Title: Cavia porcellus KNG1 (Uncharacterized protein)

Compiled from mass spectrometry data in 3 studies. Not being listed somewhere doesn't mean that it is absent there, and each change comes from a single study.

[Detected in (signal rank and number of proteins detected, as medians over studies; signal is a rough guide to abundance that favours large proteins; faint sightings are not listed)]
choroid [#290 of 6700 (1 study)]
sclera [#320 of 6100 (1 study)]
cochlea [#280 of 1300 (1 study)]
retina [#2500 of 6600 (1 study)]

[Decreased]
aortic constriction plus isoproterenol heart failure vs sham control, in left ventricle free wall of guinea pig hearts: 1.6-fold (n=4)